Alpha/beta hydrolase (PF3D7_1306200), Plasmodium falciparum [Q8IEQ3]

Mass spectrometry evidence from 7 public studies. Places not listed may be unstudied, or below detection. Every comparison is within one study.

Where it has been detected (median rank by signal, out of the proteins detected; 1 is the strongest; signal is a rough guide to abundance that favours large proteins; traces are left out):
gametocytes — #470 of 4300 (1 study)
cultured cells — #460 of 3500 (3 studies, 270 to 480)
asexual blood stage (Plasmodium falciparum with Homo sapiens) — #1000 of 5900 (1 study)
cultured cells (Plasmodium falciparum with Homo sapiens) — #1000 of 2500 (1 study)
stage V gametocytes — #1100 of 2300 (1 study)

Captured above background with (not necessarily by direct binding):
streptavidin pull-downs of click-labelled lysates from Plasmodium falciparum W2 blood-stage parasites | Sal alk probe pull-down vs DMSO vehicle | quantified only in Sal alk probe (n=3, technical repeats)